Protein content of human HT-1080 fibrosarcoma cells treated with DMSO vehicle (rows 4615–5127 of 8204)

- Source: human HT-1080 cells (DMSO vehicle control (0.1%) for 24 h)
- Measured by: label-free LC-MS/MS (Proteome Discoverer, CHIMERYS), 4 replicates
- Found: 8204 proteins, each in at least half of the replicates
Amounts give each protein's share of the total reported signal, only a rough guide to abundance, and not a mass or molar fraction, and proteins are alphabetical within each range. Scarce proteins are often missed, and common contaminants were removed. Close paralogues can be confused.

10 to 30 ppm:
{"gene name": "ACAD10", "protein id": "Q6JQN1"}
{"gene name": "ACTR6", "protein id": "Q9GZN1"}
{"gene name": "ACTR8", "protein id": "Q9H981"}
{"gene name": "ACVR1", "protein id": "Q04771"}
{"gene name": "AGFG2", "protein id": "O95081"}
{"gene name": "ALDH1A3", "protein id": "P47895"}
{"gene name": "ALDH1L1", "protein id": "O75891"}
{"gene name": "ALDH3B1", "protein id": "P43353"}
{"gene name": "ALG11", "protein id": "Q2TAA5"}
{"gene name": "ANKRD50", "protein id": "Q9ULJ7"}
{"gene name": "ARHGEF11", "protein id": "O15085"}
{"gene name": "ARHGEF12", "protein id": "Q9NZN5"}
{"gene name": "ARL6IP6", "protein id": "Q8N6S5"}
{"gene name": "ARRB1", "protein id": "P49407"}
{"gene name": "ATG2A", "protein id": "Q2TAZ0"}
{"gene name": "ATG4B", "protein id": "Q9Y4P1"}
{"gene name": "ATP11A", "protein id": "P98196"}
{"gene name": "AURKA", "protein id": "O14965"}
{"gene name": "B4GAT1", "protein id": "O43505"}
{"gene name": "BANP", "protein id": "Q8N9N5"}
{"gene name": "BCL2L1", "protein id": "Q07817"}
{"gene name": "BCL9L", "protein id": "Q86UU0"}
{"gene name": "BCR", "protein id": "P11274"}
{"gene name": "BRD7", "protein id": "Q9NPI1"}
{"gene name": "CCDC12", "protein id": "Q8WUD4"}
{"gene name": "CCDC137", "protein id": "Q6PK04"}
{"gene name": "CDKN2AIPNL", "protein id": "Q96HQ2"}
{"gene name": "CENPU", "protein id": "Q71F23"}
{"gene name": "CFDP1", "protein id": "Q9UEE9"}
{"gene name": "CKAP2", "protein id": "Q8WWK9"}
{"gene name": "CLP1", "protein id": "Q92989"}
{"gene name": "CREB1", "protein id": "P16220"}
{"gene name": "DGAT1", "protein id": "O75907"}
{"gene name": "DHX35", "protein id": "Q9H5Z1"}
{"gene name": "DMXL2", "protein id": "Q8TDJ6"}
{"gene name": "DNMT3A", "protein id": "Q9Y6K1"}
{"gene name": "DPH1", "protein id": "Q9BZG8"}
{"gene name": "DROSHA", "protein id": "Q9NRR4"}
{"gene name": "EDRF1", "protein id": "Q3B7T1"}
{"gene name": "EPHB4", "protein id": "P54760"}
{"gene name": "ERRFI1", "protein id": "Q9UJM3"}
{"gene name": "EXOC6B", "protein id": "Q9Y2D4"}
{"gene name": "FAM234A", "protein id": "Q9H0X4"}
{"gene name": "FASTKD1", "protein id": "Q53R41"}
{"gene name": "FBXO4", "protein id": "Q9UKT5"}
{"gene name": "FCHO2", "protein id": "Q0JRZ9"}
{"gene name": "FERMT1", "protein id": "Q9BQL6"}
{"gene name": "FHIP2A", "protein id": "Q5W0V3"}
{"gene name": "FXN", "protein id": "Q16595"}
{"gene name": "GALNT6", "protein id": "Q8NCL4"}
{"gene name": "GATC", "protein id": "O43716"}
{"gene name": "GGA1", "protein id": "Q9UJY5"}
{"gene name": "GNAI1", "protein id": "P63096"}
{"gene name": "GOLGA1", "protein id": "Q92805"}
{"gene name": "GUK1", "protein id": "Q16774"}
{"gene name": "GULP1", "protein id": "Q9UBP9"}
{"gene name": "HHIP", "protein id": "Q96QV1"}
{"gene name": "HIP1", "protein id": "O00291"}
{"gene name": "KCTD9", "protein id": "Q7L273"}
{"gene name": "KLC4", "protein id": "Q9NSK0"}
{"gene name": "LDAH", "protein id": "Q9H6V9"}
{"gene name": "LGALS3", "protein id": "P17931"}
{"gene name": "LIMD1", "protein id": "Q9UGP4"}
{"gene name": "LLPH", "protein id": "Q9BRT6"}
{"gene name": "LMBR1", "protein id": "Q8WVP7"}
{"gene name": "LOX", "protein id": "P28300"}
{"gene name": "LRRC8E", "protein id": "Q6NSJ5"}
{"gene name": "LYRM4", "protein id": "Q9HD34"}
{"gene name": "MAPKAPK2", "protein id": "P49137"}
{"gene name": "MECR", "protein id": "Q9BV79"}
{"gene name": "MICU1", "protein id": "Q9BPX6"}
{"gene name": "MPZ", "protein id": "P25189"}
{"gene name": "MRPS12", "protein id": "O15235"}
{"gene name": "NCS1", "protein id": "P62166"}
{"gene name": "NDUFA3", "protein id": "O95167"}
{"gene name": "NOL4L", "protein id": "Q96MY1"}
{"gene name": "NUDT12", "protein id": "Q9BQG2"}
{"gene name": "NUDT9", "protein id": "Q9BW91"}
{"gene name": "NUP210", "protein id": "Q8TEM1"}
{"gene name": "OAS3", "protein id": "Q9Y6K5"}
{"gene name": "ORMDL3", "protein id": "Q8N138"}
{"gene name": "OSBPL10", "protein id": "Q9BXB5"}
{"gene name": "PARP9", "protein id": "Q8IXQ6"}
{"gene name": "PAXIP1", "protein id": "Q6ZW49"}
{"gene name": "PAXX", "protein id": "Q9BUH6"}
{"gene name": "PCF11", "protein id": "O94913"}
{"gene name": "PCIF1", "protein id": "Q9H4Z3"}
{"gene name": "PHF10", "protein id": "Q8WUB8"}
{"gene name": "PHKB", "protein id": "Q93100"}
{"gene name": "PKD2", "protein id": "Q13563"}
{"gene name": "PLA2G15", "protein id": "Q8NCC3"}
{"gene name": "PLCB1", "protein id": "Q9NQ66"}
{"gene name": "PLCD3", "protein id": "Q8N3E9"}
{"gene name": "PNISR", "protein id": "Q8TF01"}
{"gene name": "POMGNT2", "protein id": "Q8NAT1"}
{"gene name": "POT1", "protein id": "Q9NUX5"}
{"gene name": "PPP1R21", "protein id": "Q6ZMI0"}
{"gene name": "PRAG1", "protein id": "Q86YV5"}
{"gene name": "PSD4", "protein id": "Q8NDX1"}
{"gene name": "PSMB8", "protein id": "P28062"}
{"gene name": "PUDP", "protein id": "Q08623"}
{"gene name": "RAF1", "protein id": "P04049"}
{"gene name": "RALGAPA1", "protein id": "Q6GYQ0"}
{"gene name": "RBPJ", "protein id": "Q06330"}
{"gene name": "RFX1", "protein id": "P22670"}
{"gene name": "RMND5A", "protein id": "Q9H871"}
{"gene name": "RPE", "protein id": "Q96AT9"}
{"gene name": "RPL3L", "protein id": "Q92901"}
{"gene name": "RPUSD2", "protein id": "Q8IZ73"}
{"gene name": "RWDD4", "protein id": "Q6NW29"}
{"gene name": "SAMD4B", "protein id": "Q5PRF9"}
{"gene name": "SCARB1", "protein id": "Q8WTV0"}
{"gene name": "SCRN2", "protein id": "Q96FV2"}
{"gene name": "SENP1", "protein id": "Q9P0U3"}
{"gene name": "SHB", "protein id": "Q15464"}
{"gene name": "SIRT5", "protein id": "Q9NXA8"}
{"gene name": "SLC20A2", "protein id": "Q08357"}
{"gene name": "SLC25A17", "protein id": "O43808"}
{"gene name": "SLC27A1", "protein id": "Q6PCB7"}
{"gene name": "SLC5A3", "protein id": "P53794"}
{"gene name": "SMAP2", "protein id": "Q8WU79"}
{"gene name": "SMURF2", "protein id": "Q9HAU4"}
{"gene name": "SNF8", "protein id": "Q96H20"}
{"gene name": "SNX8", "protein id": "Q9Y5X2"}
{"gene name": "SPAG7", "protein id": "O75391"}
{"gene name": "SPAST", "protein id": "Q9UBP0"}
{"gene name": "STARD13", "protein id": "Q9Y3M8"}
{"gene name": "TARBP1", "protein id": "Q13395"}
{"gene name": "TNIP1", "protein id": "Q15025"}
{"gene name": "TOM1L2", "protein id": "Q6ZVM7"}
{"gene name": "TRIM65", "protein id": "Q6PJ69"}
{"gene name": "TUBGCP6", "protein id": "Q96RT7"}
{"gene name": "UBR3", "protein id": "Q6ZT12"}
{"gene name": "UGCG", "protein id": "Q16739"}
{"gene name": "URGCP", "protein id": "Q8TCY9"}
{"gene name": "USE1", "protein id": "Q9NZ43"}
{"gene name": "UXS1", "protein id": "Q8NBZ7"}
{"gene name": "VHL", "protein id": "P40337"}
{"gene name": "VPS36", "protein id": "Q86VN1"}
{"gene name": "VPS41", "protein id": "P49754"}
{"gene name": "XYLB", "protein id": "O75191"}
{"gene name": "ZFP91", "protein id": "Q96JP5"}

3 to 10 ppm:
{"gene": "AAGAB", "accession": "Q6PD74"}
{"gene": "ABHD16A", "accession": "O95870"}
{"gene": "ABI2", "accession": "Q9NYB9"}
{"gene": "ABITRAM", "accession": "Q9NX38"}
{"gene": "ABTB3", "accession": "A6QL63"}
{"gene": "ACTR5", "accession": "Q9H9F9"}
{"gene": "AFTPH", "accession": "Q6ULP2"}
{"gene": "AGAP3", "accession": "Q96P47"}
{"gene": "AGPAT1", "accession": "Q99943"}
{"gene": "AKT3", "accession": "Q9Y243"}
{"gene": "ALDH4A1", "accession": "P30038"}
{"gene": "ALDH6A1", "accession": "Q02252"}
{"gene": "ALG6", "accession": "Q9Y672"}
{"gene": "AMOTL2", "accession": "Q9Y2J4"}
{"gene": "ANKRD13A", "accession": "Q8IZ07"}
{"gene": "APBB1", "accession": "O00213"}
{"gene": "APIP", "accession": "Q96GX9"}
{"gene": "APOBEC3C", "accession": "Q9NRW3"}
{"gene": "ARHGAP10", "accession": "A1A4S6"}
{"gene": "ARID4A", "accession": "P29374"}
{"gene": "ARL2BP", "accession": "Q9Y2Y0"}
{"gene": "ARL8A", "accession": "Q96BM9"}
{"gene": "ARMH3", "accession": "Q5T2E6"}
{"gene": "ASAP2", "accession": "O43150"}
{"gene": "ASXL2", "accession": "Q76L83"}
{"gene": "ATG13", "accession": "O75143"}
{"gene": "ATG2B", "accession": "Q96BY7"}
{"gene": "ATRIP", "accession": "Q8WXE1"}
{"gene": "ATXN7L3B", "accession": "Q96GX2"}
{"gene": "BEND3", "accession": "Q5T5X7"}
{"gene": "BIRC2", "accession": "Q13490"}
{"gene": "BRCA2", "accession": "P51587"}
{"gene": "BRPF1", "accession": "P55201"}
{"gene": "BTBD2", "accession": "Q9BX70"}
{"gene": "C1D", "accession": "Q13901"}
{"gene": "C1GALT1C1", "accession": "Q96EU7"}
{"gene": "C7orf25", "accession": "Q9BPX7"}
{"gene": "CAMK4", "accession": "Q16566"}
{"gene": "CAPN5", "accession": "O15484"}
{"gene": "CBX4", "accession": "O00257"}
{"gene": "CCDC43", "accession": "Q96MW1"}
{"gene": "CD70", "accession": "P32970"}
{"gene": "CDC34", "accession": "P49427"}
{"gene": "CDC6", "accession": "Q99741"}
{"gene": "CENPV", "accession": "Q7Z7K6"}
{"gene": "CEP192", "accession": "Q8TEP8"}
{"gene": "CEP43", "accession": "O95684"}
{"gene": "CEP55", "accession": "Q53EZ4"}
{"gene": "CETN2", "accession": "P41208"}
{"gene": "CGGBP1", "accession": "Q9UFW8"}
{"gene": "CHD9", "accession": "Q3L8U1"}
{"gene": "CHMP2B", "accession": "Q9UQN3"}
{"gene": "CHPF", "accession": "Q8IZ52"}
{"gene": "CKAP2L", "accession": "Q8IYA6"}
{"gene": "CLCN3", "accession": "P51790"}
{"gene": "CLEC16A", "accession": "Q2KHT3"}
{"gene": "CLSPN", "accession": "Q9HAW4"}
{"gene": "CNPY4", "accession": "Q8N129"}
{"gene": "COMMD1", "accession": "Q8N668"}
{"gene": "COMMD10", "accession": "Q9Y6G5"}
{"gene": "COQ3", "accession": "Q9NZJ6"}
{"gene": "COQ9", "accession": "O75208"}
{"gene": "CORO1A", "accession": "P31146"}
{"gene": "CRACR2A", "accession": "Q9BSW2"}
{"gene": "CROT", "accession": "Q9UKG9"}
{"gene": "CRYBG3", "accession": "Q68DQ2"}
{"gene": "CSNK1E", "accession": "P49674"}
{"gene": "CTAG2", "accession": "O75638"}
{"gene": "CUX1", "accession": "P39880"}
{"gene": "CYP3A7", "accession": "P24462"}
{"gene": "CYRIA", "accession": "Q9H0Q0"}
{"gene": "DCP1B", "accession": "Q8IZD4"}
{"gene": "DDX59", "accession": "Q5T1V6"}
{"gene": "DERPC", "accession": "P0CG12"}
{"gene": "DHRS1", "accession": "Q96LJ7"}
{"gene": "DHX40", "accession": "Q8IX18"}
{"gene": "DIS3L", "accession": "Q8TF46"}
{"gene": "DLGAP4", "accession": "Q9Y2H0"}
{"gene": "DNAJC21", "accession": "Q5F1R6"}
{"gene": "DPAGT1", "accession": "Q9H3H5"}
{"gene": "DPH2", "accession": "Q9BQC3"}
{"gene": "DSN1", "accession": "Q9H410"}
{"gene": "DVL2", "accession": "O14641"}
{"gene": "EHD3", "accession": "Q9NZN3"}
{"gene": "ENDOG", "accession": "Q14249"}
{"gene": "EP300", "accession": "Q09472"}
{"gene": "EPB41L1", "accession": "Q9H4G0"}
{"gene": "ESS2", "accession": "Q96DF8"}
{"gene": "ETS1", "accession": "P14921"}
{"gene": "ETV6", "accession": "P41212"}
{"gene": "EXT1", "accession": "Q16394"}
{"gene": "F11R", "accession": "Q9Y624"}
{"gene": "FAM210A", "accession": "Q96ND0"}
{"gene": "FAM241A", "accession": "Q8N8J7"}
{"gene": "FARP2", "accession": "O94887"}
{"gene": "FBLIM1", "accession": "Q8WUP2"}
{"gene": "FBXL18", "accession": "Q96ME1"}
{"gene": "FKBP14", "accession": "Q9NWM8"}
{"gene": "FKRP", "accession": "Q9H9S5"}
{"gene": "FRAS1", "accession": "Q86XX4"}
{"gene": "FRK", "accession": "P42685"}
{"gene": "GALNT14", "accession": "Q96FL9"}
{"gene": "GAMT", "accession": "Q14353"}
{"gene": "GATD1", "accession": "Q8NB37"}
{"gene": "GBP2", "accession": "P32456"}
{"gene": "GCC1", "accession": "Q96CN9"}
{"gene": "GDE1", "accession": "Q9NZC3"}
{"gene": "GET1", "accession": "O00258"}
{"gene": "GINS3", "accession": "Q9BRX5"}
{"gene": "GLIPR1", "accession": "P48060"}
{"gene": "GLRX", "accession": "P35754"}
{"gene": "GNG2", "accession": "P59768"}
{"gene": "GOLM2", "accession": "Q6P4E1"}
{"gene": "GPN3", "accession": "Q9UHW5"}
{"gene": "GPR107", "accession": "Q5VW38"}
{"gene": "GPS2", "accession": "Q13227"}
{"gene": "GTPBP3", "accession": "Q969Y2"}
{"gene": "H1-2", "accession": "P16403"}
{"gene": "HAUS4", "accession": "Q9H6D7"}
{"gene": "HCFC2", "accession": "Q9Y5Z7"}
{"gene": "HDAC3", "accession": "O15379"}
{"gene": "HIKESHI", "accession": "Q53FT3"}
{"gene": "HPS6", "accession": "Q86YV9"}
{"gene": "HRAS", "accession": "P01112"}
{"gene": "HSD17B8", "accession": "Q92506"}
{"gene": "HSPA2", "accession": "P54652"}
{"gene": "IAH1", "accession": "Q2TAA2"}
{"gene": "IBTK", "accession": "Q9P2D0"}
{"gene": "IFI35", "accession": "P80217"}
{"gene": "IGF1R", "accession": "P08069"}
{"gene": "IGSF8", "accession": "Q969P0"}
{"gene": "INTS12", "accession": "Q96CB8"}
{"gene": "IQGAP2", "accession": "Q13576"}
{"gene": "IRAK1", "accession": "P51617"}
{"gene": "ITPK1", "accession": "Q13572"}
{"gene": "KANK1", "accession": "Q14678"}
{"gene": "KANSL1", "accession": "Q7Z3B3"}
{"gene": "KATNA1", "accession": "O75449"}
{"gene": "KCT2", "accession": "Q8NC54"}
{"gene": "KCTD10", "accession": "Q9H3F6"}
{"gene": "KCTD14", "accession": "Q9BQ13"}
{"gene": "KDM1B", "accession": "Q8NB78"}
{"gene": "KDM2B", "accession": "Q8NHM5"}
{"gene": "KEAP1", "accession": "Q14145"}
{"gene": "KGD4", "accession": "P82909"}
{"gene": "KIF3A", "accession": "Q9Y496"}
{"gene": "KIF5C", "accession": "O60282"}
{"gene": "KRAS", "accession": "P01116"}
{"gene": "L3MBTL2", "accession": "Q969R5"}
{"gene": "LAMA4", "accession": "Q16363"}
{"gene": "LGALS8", "accession": "O00214"}
{"gene": "LIN9", "accession": "Q5TKA1"}
{"gene": "LPXN", "accession": "O60711"}
{"gene": "LRCH2", "accession": "Q5VUJ6"}
{"gene": "LRIF1", "accession": "Q5T3J3"}
{"gene": "LRP6", "accession": "O75581"}
{"gene": "LRRC1", "accession": "Q9BTT6"}
{"gene": "MAGI1", "accession": "Q96QZ7"}
{"gene": "MAP4K3", "accession": "Q8IVH8"}
{"gene": "MARCHF7", "accession": "Q9H992"}
{"gene": "MARK1", "accession": "Q9P0L2"}
{"gene": "MAT1A", "accession": "Q00266"}
{"gene": "MAX", "accession": "P61244"}
{"gene": "MCRS1", "accession": "Q96EZ8"}
{"gene": "MED22", "accession": "Q15528"}
{"gene": "MED6", "accession": "O75586"}
{"gene": "MGRN1", "accession": "O60291"}
{"gene": "MIEN1", "accession": "Q9BRT3"}
{"gene": "MIER1", "accession": "Q8N108"}
{"gene": "MKRN2", "accession": "Q9H000"}
{"gene": "MLLT11", "accession": "Q13015"}
{"gene": "MLYCD", "accession": "O95822"}
{"gene": "MMAB", "accession": "Q96EY8"}
{"gene": "MMTAG2", "accession": "Q9BU76"}
{"gene": "MOB2", "accession": "Q70IA6"}
{"gene": "MRPL54", "accession": "Q6P161"}
{"gene": "MRPL55", "accession": "Q7Z7F7"}
{"gene": "MT-ATP8", "accession": "P03928"}
{"gene": "MT-ND4", "accession": "P03905"}
{"gene": "MT-ND5", "accession": "P03915"}
{"gene": "MTMR12", "accession": "Q9C0I1"}
{"gene": "MTRES1", "accession": "Q9P0P8"}
{"gene": "NAA16", "accession": "Q6N069"}
{"gene": "NDUFA7", "accession": "O95182"}
{"gene": "NDUFAF2", "accession": "Q8N183"}
{"gene": "NDUFB1", "accession": "O75438"}
{"gene": "NDUFB7", "accession": "P17568"}
{"gene": "NEURL4", "accession": "Q96JN8"}
{"gene": "NFATC2IP", "accession": "Q8NCF5"}
{"gene": "NFIB", "accession": "O00712"}
{"gene": "NFIX", "accession": "Q14938"}
{"gene": "NGLY1", "accession": "Q96IV0"}
{"gene": "NHS", "accession": "Q6T4R5"}
{"gene": "NIPSNAP3A", "accession": "Q9UFN0"}
{"gene": "NISCH", "accession": "Q9Y2I1"}
{"gene": "NIT1", "accession": "Q86X76"}
{"gene": "NKAP", "accession": "Q8N5F7"}
{"gene": "NME2P1", "accession": "O60361"}
{"gene": "NR2C1", "accession": "P13056"}
{"gene": "NRF1", "accession": "Q16656"}
{"gene": "NSD1", "accession": "Q96L73"}
{"gene": "NTHL1", "accession": "P78549"}
{"gene": "NTM", "accession": "Q9P121"}
{"gene": "NUCKS1", "accession": "Q9H1E3"}
{"gene": "NUDT3", "accession": "O95989"}
{"gene": "NUFIP1", "accession": "Q9UHK0"}
{"gene": "NXN", "accession": "Q6DKJ4"}
{"gene": "OARD1", "accession": "Q9Y530"}
{"gene": "OBI1", "accession": "Q5W0B1"}
{"gene": "OPLAH", "accession": "O14841"}
{"gene": "OSBPL6", "accession": "Q9BZF3"}
{"gene": "OSGEPL1", "accession": "Q9H4B0"}
{"gene": "OTUD6B", "accession": "Q8N6M0"}
{"gene": "OVCA2", "accession": "Q8WZ82"}
{"gene": "PAK1", "accession": "Q13153"}
{"gene": "PALB2", "accession": "Q86YC2"}
{"gene": "PAPOLG", "accession": "Q9BWT3"}
{"gene": "PASD1", "accession": "Q8IV76"}
{"gene": "PCBP3", "accession": "P57721"}
{"gene": "PDE6D", "accession": "O43924"}
{"gene": "PDE8A", "accession": "O60658"}
{"gene": "PDPK1", "accession": "O15530"}
{"gene": "PEX6", "accession": "Q13608"}
{"gene": "PGS1", "accession": "Q32NB8"}
{"gene": "PHF2", "accession": "O75151"}
{"gene": "PHF8", "accession": "Q9UPP1"}
{"gene": "PIGO", "accession": "Q8TEQ8"}
{"gene": "PIK3CA", "accession": "P42336"}
{"gene": "PIK3CB", "accession": "P42338"}
{"gene": "PIP4K2B", "accession": "P78356"}
{"gene": "PKP4", "accession": "Q99569"}
{"gene": "PMS2", "accession": "P54278"}
{"gene": "POLD3", "accession": "Q15054"}
{"gene": "POLE3", "accession": "Q9NRF9"}
{"gene": "POMK", "accession": "Q9H5K3"}
{"gene": "POMP", "accession": "Q9Y244"}
{"gene": "POP7", "accession": "O75817"}
{"gene": "PPP1R14B", "accession": "Q96C90"}
{"gene": "PPP3CB", "accession": "P16298"}
{"gene": "PRAME", "accession": "P78395"}
{"gene": "PRSS23", "accession": "O95084"}
{"gene": "PTBP2", "accession": "Q9UKA9"}
{"gene": "PTDSS2", "accession": "Q9BVG9"}
{"gene": "PTPN9", "accession": "P43378"}
{"gene": "PYM1", "accession": "Q9BRP8"}
{"gene": "RAB20", "accession": "Q9NX57"}
{"gene": "RAB2B", "accession": "Q8WUD1"}
{"gene": "RAB5B", "accession": "P61020"}
{"gene": "RAB8B", "accession": "Q92930"}
{"gene": "RABL3", "accession": "Q5HYI8"}
{"gene": "RALGAPB", "accession": "Q86X10"}
{"gene": "RANBP10", "accession": "Q6VN20"}
{"gene": "RBMS1", "accession": "P29558"}
{"gene": "RCCD1", "accession": "A6NED2"}
{"gene": "RFX5", "accession": "P48382"}
{"gene": "RGS10", "accession": "O43665"}
{"gene": "RHOB", "accession": "P62745"}
{"gene": "RHOBTB3", "accession": "O94955"}
{"gene": "RIPK2", "accession": "O43353"}
{"gene": "RLF", "accession": "Q13129"}
{"gene": "RLIG1", "accession": "Q8N999"}
{"gene": "RNASEH2B", "accession": "Q5TBB1"}
{"gene": "RNF113A", "accession": "O15541"}
{"gene": "RNF170", "accession": "Q96K19"}
{"gene": "RPIA", "accession": "P49247"}
{"gene": "RPS29", "accession": "P62273"}
{"gene": "RRAGC", "accession": "Q9HB90"}
{"gene": "RSBN1L", "accession": "Q6PCB5"}
{"gene": "RSPRY1", "accession": "Q96DX4"}
{"gene": "RXRA", "accession": "P19793"}
{"gene": "SATB2", "accession": "Q9UPW6"}
{"gene": "SCARF2", "accession": "Q96GP6"}
{"gene": "SDHC", "accession": "Q99643"}
{"gene": "SEC14L2", "accession": "O76054"}
{"gene": "SEC22A", "accession": "Q96IW7"}
{"gene": "SELENOH", "accession": "Q8IZQ5"}
{"gene": "SEMA4C", "accession": "Q9C0C4"}
{"gene": "SENP5", "accession": "Q96HI0"}
{"gene": "SERINC3", "accession": "Q13530"}
{"gene": "SERPINE1", "accession": "P05121"}
{"gene": "SETDB1", "accession": "Q15047"}
{"gene": "SFXN2", "accession": "Q96NB2"}
{"gene": "SGO2", "accession": "Q562F6"}
{"gene": "SH3BGRL", "accession": "O75368"}
{"gene": "SH3BP5L", "accession": "Q7L8J4"}
{"gene": "SIK2", "accession": "Q9H0K1"}
{"gene": "SKA3", "accession": "Q8IX90"}
{"gene": "SLC12A7", "accession": "Q9Y666"}
{"gene": "SLC14A1", "accession": "Q13336"}
{"gene": "SLC1A4", "accession": "P43007"}
{"gene": "SLC30A5", "accession": "Q8TAD4"}
{"gene": "SLC35F2", "accession": "Q8IXU6"}
{"gene": "SLC41A3", "accession": "Q96GZ6"}
{"gene": "SLC9A6", "accession": "Q92581"}
{"gene": "SMAP1", "accession": "Q8IYB5"}
{"gene": "SMG7", "accession": "Q92540"}
{"gene": "SMYD5", "accession": "Q6GMV2"}
{"gene": "SNUPN", "accession": "O95149"}
{"gene": "SNX30", "accession": "Q5VWJ9"}
{"gene": "SORT1", "accession": "Q99523"}
{"gene": "SOWAHC", "accession": "Q53LP3"}
{"gene": "SPAG1", "accession": "Q07617"}
{"gene": "SPDL1", "accession": "Q96EA4"}
{"gene": "SPRY4", "accession": "Q9C004"}
{"gene": "SPTLC3", "accession": "Q9NUV7"}
{"gene": "SQLE", "accession": "Q14534"}
{"gene": "STARD3NL", "accession": "O95772"}
{"gene": "STIM2", "accession": "Q9P246"}
{"gene": "STK11IP", "accession": "Q8N1F8"}
{"gene": "STK35", "accession": "Q8TDR2"}
{"gene": "STK38", "accession": "Q15208"}
{"gene": "STXBP5", "accession": "Q5T5C0"}
{"gene": "SUOX", "accession": "P51687"}
{"gene": "SYNRG", "accession": "Q9UMZ2"}
{"gene": "TAF1", "accession": "P21675"}
{"gene": "TANGO6", "accession": "Q9C0B7"}
{"gene": "TAPT1", "accession": "Q6NXT6"}
{"gene": "TBC1D20", "accession": "Q96BZ9"}
{"gene": "TBPL1", "accession": "P62380"}
{"gene": "TDP1", "accession": "Q9NUW8"}
{"gene": "TFDP1", "accession": "Q14186"}
{"gene": "THTPA", "accession": "Q9BU02"}
{"gene": "TIA1", "accession": "P31483"}
{"gene": "TMEM135", "accession": "Q86UB9"}
{"gene": "TMEM179B", "accession": "Q7Z7N9"}
{"gene": "TMEM209", "accession": "Q96SK2"}
{"gene": "TMEM38B", "accession": "Q9NVV0"}
{"gene": "TMEM41A", "accession": "Q96HV5"}
{"gene": "TMEM65", "accession": "Q6PI78"}
{"gene": "TMUB2", "accession": "Q71RG4"}
{"gene": "TOM1L1", "accession": "O75674"}
{"gene": "TP53RK", "accession": "Q96S44"}
{"gene": "TPBG", "accession": "Q13641"}
{"gene": "TRAF7", "accession": "Q6Q0C0"}
{"gene": "TRAPPC1", "accession": "Q9Y5R8"}
{"gene": "TRIM38", "accession": "O00635"}
{"gene": "TRIT1", "accession": "Q9H3H1"}
{"gene": "TRPM4", "accession": "Q8TD43"}
{"gene": "TSEN34", "accession": "Q9BSV6"}
{"gene": "TSR3", "accession": "Q9UJK0"}
{"gene": "TTC17", "accession": "Q96AE7"}
{"gene": "TTC9C", "accession": "Q8N5M4"}
{"gene": "TUBG1", "accession": "P23258"}
{"gene": "TUT4", "accession": "Q5TAX3"}
{"gene": "UBE2G1", "accession": "P62253"}
{"gene": "UBE2L6", "accession": "O14933"}
{"gene": "UBL4A", "accession": "P11441"}
{"gene": "UBQLN2", "accession": "Q9UHD9"}
{"gene": "UEVLD", "accession": "Q8IX04"}
{"gene": "UQCC1", "accession": "Q9NVA1"}
{"gene": "VKORC1", "accession": "Q9BQB6"}
{"gene": "VPS25", "accession": "Q9BRG1"}
{"gene": "VPS72", "accession": "Q15906"}
{"gene": "VPS8", "accession": "Q8N3P4"}
{"gene": "VTI1A", "accession": "Q96AJ9"}
{"gene": "WARS2", "accession": "Q9UGM6"}
{"gene": "WDR37", "accession": "Q9Y2I8"}
{"gene": "WFIKKN1", "accession": "Q96NZ8"}
{"gene": "XPR1", "accession": "Q9UBH6"}
{"gene": "YIF1A", "accession": "O95070"}
{"gene": "YTHDF1", "accession": "Q9BYJ9"}
{"gene": "ZBTB1", "accession": "Q9Y2K1"}
{"gene": "ZDHHC6", "accession": "Q9H6R6"}
{"gene": "ZMYND11", "accession": "Q15326"}
{"gene": "ZNF217", "accession": "O75362"}
{"gene": "ZNF292", "accession": "O60281"}
{"gene": "ZNF330", "accession": "Q9Y3S2"}
{"gene": "ZNF407", "accession": "Q9C0G0"}
{"gene": "ZNF593", "accession": "O00488"}
{"gene": "ZNF654", "accession": "Q8IZM8"}
{"gene": "ZNRD2", "accession": "O60232"}